**Gemin8 (Gem-associated protein 8), Mus musculus [Q8BHE1]**

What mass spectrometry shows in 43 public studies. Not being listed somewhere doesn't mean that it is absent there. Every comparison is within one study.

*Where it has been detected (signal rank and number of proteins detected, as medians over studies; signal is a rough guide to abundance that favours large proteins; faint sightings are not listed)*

Hepa 1-6 cells  #1800 of 7800 (1 study)
primary myoblasts  #2400 of 6000 (1 study)
Th2 cells  #2800 of 7200 (2 studies, 2000 to 3600)
C2C12 cells  #2900 of 7200 (1 study)
activated CD4+ T cells  #2600 of 4800 (1 study)
immortalized bone marrow-derived macrophages  #3300 of 6300 (1 study)
IMG microglial cells  #4000 of 8100 (1 study)
CD8+ T cells  #3900 of 7500 (2 studies, 3800 to 4000)
Neuro-2a cells  #3900 of 7200 (2 studies, 3800 to 4100)
neural progenitor cells  #3800 of 6300 (1 study)
lung adenocarcinoma cells  #3600 of 5500 (1 study)
hippocampal neurons  #4300 of 8000 (1 study)
primary neurons  #4700 of 9200 (1 study)
embryonic stem cells  #4000 of 6000 (4 studies, 3100 to 4100)
glomerulus  #4100 of 6300 (1 study)
ML-1 cells  #4300 of 7000 (1 study)
muscle stem cells  #4400 of 6900 (1 study)
anterior presomitic mesoderm  #4700 of 7800 (1 study)
posterior presomitic mesoderm  #4700 of 7800 (1 study)
BV-2 cells  #4600 of 7100 (2 studies, 3800 to 5400)
somites  #4800 of 7800 (1 study)
embryonic fibroblasts  #4700 of 7300 (2 studies, 3500 to 5900)
spinal cord stem cell cultures  #5100 of 7700 (1 study)

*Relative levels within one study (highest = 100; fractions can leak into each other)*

fractions of neural stem cells: cytosol 100, whole 57, nucleus 28

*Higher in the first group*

CD3/CD28 activation for 48 h vs non-stimulated, empty vector — primary CD4+ T cells from mice transduced with an empty vector — 1.6-fold (n=4)
CD3/CD28 stimulation for 48 h vs not stimulated, Foxk1 knockout — CD8+ T cells from wild-type mice — 3.3-fold (n=4)
day 3 vs day 0 of reprogramming, wild-type — mouse embryonic fibroblasts and early iPSC colonies during reprogramming with Yamanaka factors — 1.7-fold (n=3)
day 3 vs day 0 of reprogramming, CYLD-deficient — mouse embryonic fibroblasts and early iPSC colonies during reprogramming with Yamanaka factors — 1.5-fold (n=3)
96 h vs 0 h — mouse embryonic stem cell-derived gastruloids — quantified only in 96 h (n=3)
120 h vs 0 h — mouse embryonic stem cell-derived gastruloids — quantified only in 120 h (n=3)
ethanol vs untreated, in wild-type cells — mouse kidney medullary (KM) cells — quantified only in WT EtOH (n=3)

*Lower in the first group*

Ctu1 knockout vs control, both with 50 nM rapamycin — mouse EPP2 pancreatic cancer cells with doxycycline-induced Cas9 — 1.7-fold (n=5)
Elp3 knockout vs control, both with 50 nM rapamycin — mouse EPP2 pancreatic cancer cells with doxycycline-induced Cas9 — 3-fold (n=5)
50 nM rapamycin (40 h) vs DMSO in Elp3 knockout cells — mouse EPP2 pancreatic cancer cells with doxycycline-induced Cas9 — 2.5-fold (n=5)
IgE and IL-33 vs untreated — cultured primary mouse mast cells — 2-fold (n=4)
IgE, IL-4 and IL-33 vs untreated — cultured primary mouse mast cells — 1.9-fold (n=4)

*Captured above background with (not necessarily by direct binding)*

5' cap ssRNA vs 5' hydroxyl ssRNA — nucleic acid affinity pull-downs from lysates of mouse RAW 264.7 macrophages — quantified only in ssRNA-CAP (n=4)
5' cap0 ssRNA vs 5' hydroxyl ssRNA — nucleic acid affinity pull-downs from lysates of mouse RAW 264.7 macrophages — quantified only in ssRNA-CAP0 (n=4)
5' cap1 ssRNA vs 5' hydroxyl ssRNA — nucleic acid affinity pull-downs from lysates of mouse RAW 264.7 macrophages — quantified only in ssRNA-CAP1 (n=4)
5' cap0 dsRNA vs 5' hydroxyl dsRNA — nucleic acid affinity pull-downs from lysates of mouse RAW 264.7 macrophages — quantified only in dsRNA-CAP0 (n=4)

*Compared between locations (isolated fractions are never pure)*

nucleus vs whole cell input — mouse neural stem cells — 1.9-fold lower (n=4)
nucleus vs cytosol — mouse neural stem cells — 3.6-fold lower (n=4)

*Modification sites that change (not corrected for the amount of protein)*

S181 phosphorylation (Q8BHE1): JAK2 V617F vs wild-type JAK2, both untreated — mouse Ba/F3 pro-B cells expressing JAK2 — quantified only in WT untreated (n=4)
S181 phosphorylation (Q8BHE1): HBSS starvation (1 h) vs fed DMEM, in ULK1-re-expressing cells — ULK1/ULK2 double knockout mouse embryonic fibroblasts — 1.5-fold higher (n=5)
S181 phosphorylation (Q8BHE1): 450 mOsm/l medium vs 350 mOsm/l control, both at 37 °C — quiescent primary lung fibroblasts from mice, grown to confluence in culture — 1.3-fold higher (n=2)
S181 phosphorylation (Q8BHE1): day 3 vs day 1 after plating, Erk1 R84H — mouse NIH3T3 cell clones stably expressing human Erk1 — 2.4-fold higher (n=3)
S91 phosphorylation (Q8BHE1): Fgfr2 lacking exon 18 overexpression vs GFP — mouse NMuMG mammary epithelial cells stably expressing the indicated construct — 1.5-fold higher (n=4)